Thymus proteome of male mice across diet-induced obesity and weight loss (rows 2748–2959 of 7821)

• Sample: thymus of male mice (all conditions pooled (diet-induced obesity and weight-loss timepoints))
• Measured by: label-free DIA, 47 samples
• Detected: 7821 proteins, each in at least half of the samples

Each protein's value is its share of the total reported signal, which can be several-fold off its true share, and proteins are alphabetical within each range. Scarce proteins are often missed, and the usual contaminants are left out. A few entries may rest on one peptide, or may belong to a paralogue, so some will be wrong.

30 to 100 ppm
• Aladin (Aaas)
• Acetyl-CoA carboxylase 2 (Acacb)
• Arf-GAP with coiled-coil, ANK repeat and PH domain-containing protein 1 (Acap1)
• Long-chain-fatty-acid--CoA ligase 4 (Acsl4)
• Beta-actin-like protein 2 (Actbl2)
• Adhesion G protein-coupled receptor B1 (Adgrb1)
• Acireductone dioxygenase (Adi1)
• Adenylosuccinate synthetase isozyme 1 (Adss1)
• Arf-GAP domain and FG repeat-containing protein 1 (Agfg1)
• Protein argonaute-1 (Ago1)
• Agrin (Agrn)
• A-kinase anchor protein 8 (Akap8)
• Aldo-keto reductase family 1 member C13 (Akr1c13)
• Alpha-1,3/1,6-mannosyltransferase ALG2 (Alg2)
• Ankyrin-3 (Ank3)
• Anoctamin-6 (Ano6)
• AP-3 complex subunit mu-1 (Ap3m1)
• Apoptotic protease-activating factor 1 (Apaf1)
• Rho GTPase-activating protein 25 (Arhgap25)
• AT-rich interactive domain-containing protein 1B (Arid1b)
• Arpin (Arpin)
• Beta-arrestin-2 (Arrb2)
• Histone chaperone ASF1A (Asf1a)
• Set1/Ash2 histone methyltransferase complex subunit ASH2 (Ash2l)
• Ubiquitin-like-conjugating enzyme ATG3 (Atg3)
• Endoplasmic reticulum transmembrane helix translocase (Atp13a1)
• Plasma membrane calcium-transporting ATPase 1 (Atp2b1)
• Aurora kinase C (Aurkc)
• BRISC and BRCA1-A complex member 2 (Babam2)
• Bcl-2-like protein 13 (Bcl2l13)
• BH3-interacting domain death agonist (Bid)
• Complement C1q subcomponent subunit A (C1qa)
• Histone-arginine methyltransferase CARM1 (Carm1)
• Caspase-7 (Casp7)
• Calsequestrin-1 (Casq1)
• Caveolae-associated protein 3 (Cavin3)
• CD9 antigen (Cd9)
• CDK5 regulatory subunit-associated protein 3 (Cdk5rap3)
• Centrosomal protein 43 (Cep43)
• Cilia- and flagella-associated protein 20 (Cfap20)
• Chromatin assembly factor 1 subunit A (Chaf1a)
• ATP-dependent Clp protease proteolytic subunit, mitochondrial (Clpp)
• ATP-dependent clpX-like chaperone, mitochondrial (Clpx)
• CKLF-like MARVEL transmembrane domain-containing protein 7 (Cmtm7)
• Collagen alpha-1(XII) chain (Col12a1)
• Carboxypeptidase Q (Cpq)
• Complement component receptor 1-like protein (Cr1l)
• Cytokine receptor-like factor 3 (Crlf3)
• RNA polymerase-associated protein CTR9 homolog (Ctr9)
• Cullin-5 (Cul5)
• CYFIP-related Rac1 interactor A (Cyria)
• DDB1- and CUL4-associated factor 7 (Dcaf7)
• DDB1- and CUL4-associated factor 8 (Dcaf8)
• Dynactin subunit 1 (Dctn1)
• Dynactin subunit 4 (Dctn4)
• dCTP pyrophosphatase 1 (Dctpp1)
• Diacylglycerol kinase epsilon (Dgke)
• Deoxyguanosine kinase, mitochondrial (Dguok)
• Death-inducer obliterator 1 (Dido1)
• Disks large homolog 1 (Dlg1)
• Desmoglein-3 (Dsg3)
• ER membrane protein complex subunit 4 (Emc4)
• Bis(5'-adenosyl)-triphosphatase enpp4 (Enpp4)
• Exocyst complex component 4 (Exoc4)
• Exocyst complex component 8 (Exoc8)
• Exosome complex component RRP45 (Exosc9)
• High affinity immunoglobulin epsilon receptor subunit gamma (Fcer1g)
• Fermitin family homolog 2 (Fermt2)
• Flotillin-2 (Flot2)
• Fragile X messenger ribonucleoprotein 1 (Fmr1)
• Protein farnesyltransferase/geranylgeranyltransferase type-1 subunit alpha (Fnta)
• RNA-binding protein FXR1 (Fxr1)
• Cyclin-G-associated kinase (Gak)
• Galactose mutarotase (Galm)
• ARF GTPase-activating protein GIT1 (Git1)
• Golgi apparatus protein 1 (Glg1)
• Glutaredoxin-related protein 5, mitochondrial (Glrx5)
• Guanine nucleotide-binding protein subunit alpha-12 (Gna12)
• Guanine nucleotide-binding protein G(I)/G(S)/G(O) subunit gamma-2 (Gng2)
• N-acetylglucosamine-6-sulfatase (Gns)
• G-patch domain and KOW motifs-containing protein (Gpkow)
• Hemoglobin subunit beta-H1 (Hbb-bh1)
• Histone deacetylase 7 (Hdac7)
• 5'-deoxynucleotidase HDDC2 (Hddc2)
• Highly divergent homeobox (Hdx)
• Protein HEXIM1 (Hexim1)
• HIG1 domain family member 1A, mitochondrial (Higd1a)
• Heme oxygenase 1 (Hmox1)
• Hsp70-binding protein 1 (Hspbp1)
• 17S U2 SnRNP complex component HTATSF1 (Htatsf1)
• Interferon regulatory factor 2 (Irf2)
• Pre-mRNA-splicing factor ISY1 homolog (Isy1)
• Protein jagunal homolog 1 (Jagn1)
• Jupiter microtubule associated homolog 2 (Jpt2)
• Potassium voltage-gated channel subfamily B member 1 (Kcnb1)
• Lysine-specific demethylase 4A (Kdm4a)
• Chromosome-associated kinesin KIF4 (Kif4)
• Lysosome-associated membrane glycoprotein 1 (Lamp1)
• LIM domain-binding protein 1 (Ldb1)
• LEM domain-containing protein 2 (Lemd2)
• Mitotic spindle assembly checkpoint protein MAD1 (Mad1l1)
• Lysosomal alpha-mannosidase (Man2b1)
• Alpha-mannosidase 2C1 (Man2c1)
• Methyl-CpG-binding domain protein 1 (Mbd1)
• Calcium uniporter protein, mitochondrial (Mcu)
• Myocyte-specific enhancer factor 2D (Mef2d)
• Migration and invasion enhancer 1 (Mien1)
• MMS19 nucleotide excision repair protein homolog (Mms19)
• Mortality factor 4-like protein 1 (Morf4l1)
• 3-mercaptopyruvate sulfurtransferase (Mpst)
• Large ribosomal subunit protein uL14m (Mrpl14)
• Large ribosomal subunit protein mL38 (Mrpl38)
• Large ribosomal subunit protein mL39 (Mrpl39)
• Large ribosomal subunit protein mL45 (Mrpl45)
• Large ribosomal subunit protein mL46 (Mrpl46)
• Large ribosomal subunit protein uL29m (Mrpl47)
• Large ribosomal subunit protein bL9m (Mrpl9)
• Small ribosomal subunit protein uS5m (Mrps5)
• Myeloid-associated differentiation marker (Myadm)
• Myosin light chain kinase, smooth muscle (Mylk)
• Unconventional myosin-IXb (Myo9b)
• Nuclear cap-binding protein subunit 2 (Ncbp2)
• NADH dehydrogenase [ubiquinone] 1 beta subcomplex subunit 9 (Ndufb9)
• Nuclear transcription factor Y subunit alpha (Nfya)
• NHL repeat-containing protein 2 (Nhlrc2)
• Protein Niban 2 (Niban2)
• Neuroplastin (Nptn)
• 7-methylguanosine phosphate-specific 5'-nucleotidase (Nt5c3b)
• Uridine diphosphate glucose pyrophosphatase NUDT14 (Nudt14)
• Nucleoporin Nup43 (Nup43)
• Nucleoporin p58/p45 (Nup58)
• 2'-5'-oligoadenylate synthase 1A (Oas1a)
• OCIA domain-containing protein 1 (Ociad1)
• RNA polymerase II-associated factor 1 homolog (Paf1)
• p21-activated protein kinase-interacting protein 1 (Pak1ip1)
• Phosphoenolpyruvate carboxykinase, cytosolic [GTP] (Pck1)
• Platelet factor 4 (Pf4)
• Phosphoinositide 3-kinase regulatory subunit 4 (Pik3r4)
• 1-phosphatidylinositol 4,5-bisphosphate phosphodiesterase gamma-2 (Plcg2)
• Polymerase delta-interacting protein 2 (Poldip2)
• DNA-directed RNA polymerase II subunit RPB7 (Polr2g)
• DNA-directed RNA polymerases I, II, and III subunit RPABC4 (Polr2k)
• Serine/threonine-protein phosphatase 1 regulatory subunit 10 (Ppp1r10)
• Serine/threonine-protein phosphatase 6 catalytic subunit (Ppp6c)
• cAMP-dependent protein kinase catalytic subunit alpha (Prkaca)
• Pseudouridylate synthase 7 homolog (Pus7)
• Pyrroline-5-carboxylate reductase 1, mitochondrial (Pycr1)
• Protein C19orf12 homolog (Q8WUR0)
• Transcriptional regulator QRICH1 (Qrich1)
• Ras-related protein Rab-4B (Rab4b)
• Reticulocalbin-2 (Rcn2)
• GTP-binding protein Rit1 (Rit1)
• Ribonuclease H2 subunit A (Rnaseh2a)
• Ribose-5-phosphate isomerase (Rpia)
• Ribosomal RNA processing protein 1 homolog A (Rrp1)
• RWD domain-containing protein 1 (Rwdd1)
• Protein SAAL1 (Saal1)
• SAP30-binding protein (Sap30bp)
• Sentrin-specific protease 3 (Senp3)
• Serpin B5 (Serpinb5)
• SAGA-associated factor 29 (Sgf29)
• Signal-induced proliferation-associated protein 1 (Sipa1)
• Src-like-adapter 2 (Sla2)
• Mitochondrial adenyl nucleotide antiporter SLC25A24 (Slc25a24)
• Solute carrier family 25 member 35 (Slc25a35)
• Mitochondrial nicotinamide adenine dinucleotide transporter SLC25A51 (Slc25a51)
• Long-chain fatty acid transport protein 1 (Slc27a1)
• Mothers against decapentaplegic homolog 2 (Smad2)
• Stromal membrane-associated protein 1 (Smap1)
• Sphingomyelin phosphodiesterase 4 (Smpd4)
• Vacuolar-sorting protein SNF8 (Snf8)
• Sequestosome-1 (Sqstm1)
• Signal-transducing adaptor protein 1 (Stap1)
• Starch-binding domain-containing protein 1 (Stbd1)
• Serine/threonine-protein kinase 10 (Stk10)
• Serine/threonine-protein kinase 17B (Stk17b)
• STE20/SPS1-related proline-alanine-rich protein kinase (Stk39)
• Syntaxin-binding protein 3 (Stxbp3)
• Synapse-associated protein 1 (Syap1)
• Tyrosine-protein kinase SYK (Syk)
• TBC1 domain family member 10B (Tbc1d10b)
• Tubulin-specific chaperone D (Tbcd)
• Transducin beta-like protein 3 (Tbl3)
• Transcription factor 12 (Tcf12)
• Tuftelin-interacting protein 11 (Tfip11)
• Thrombospondin-1 (Thbs1)
• THO complex subunit 6 homolog (Thoc6)
• Transmembrane 9 superfamily member 2 (Tm9sf2)
• Transmembrane protein 11, mitochondrial (Tmem11)
• Transmembrane protein 126A (Tmem126a)
• Putative divalent cation/proton antiporter TMEM165 (Tmem165)
• Transmembrane protein 254 (Tmem254)
• Transmembrane protein 33 (Tmem33)
• Transmembrane protein 69 (Tmem69)
• Tensin-3 (Tns3)
• Target of EGR1 protein 1 (Toe1)
• UBX domain-containing protein 4 (Ubxn4)
• Protein unc-119 homolog B (Unc119b)
• Ubiquitin carboxyl-terminal hydrolase 16 (Usp16)
• Ubiquitin carboxyl-terminal hydrolase 47 (Usp47)
• Prefoldin subunit 3 (Vbp1)
• Vascular cell adhesion protein 1 (Vcam1)
• Vitamin K epoxide reductase complex subunit 1-like protein 1 (Vkorc1l1)
• pre-mRNA 3' end processing protein WDR33 (Wdr33)
• WD repeat-containing protein 37 (Wdr37)
• WD repeat-containing protein 70 (Wdr70)
• DNA repair protein XRCC1 (Xrcc1)
• DNA repair protein XRCC4 (Xrcc4)
• YLP motif-containing protein 1 (Ylpm1)
• Zinc finger RNA-binding protein (Zfr)
• Zinc finger protein 593 (Znf593)
• Zinc finger protein 638 (Znf638)